Zkscan3 – Zinc finger protein 307, Rattus norvegicus [F7DP88]

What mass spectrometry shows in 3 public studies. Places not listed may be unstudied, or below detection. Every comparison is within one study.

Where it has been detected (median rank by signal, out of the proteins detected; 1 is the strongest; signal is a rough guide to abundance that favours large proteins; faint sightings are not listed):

heart primordium	rank 4100 of 7200 (1 study)
primitive heart tube	rank 4600 of 7100 (1 study)
INS-1E cells	rank 6200 of 10000 (1 study)

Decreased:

neonatal rat ventricular myocytes in culture | Tbx18 transduction vs GFP transduction | 1.3× (n=5)

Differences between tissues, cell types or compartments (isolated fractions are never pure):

Rattus norvegicus INS-1E cells | membrane fraction vs total lysate | 1.9× higher (n=3)
Rattus norvegicus INS-1E cells | nucleus vs total lysate | 1.9× higher (n=3)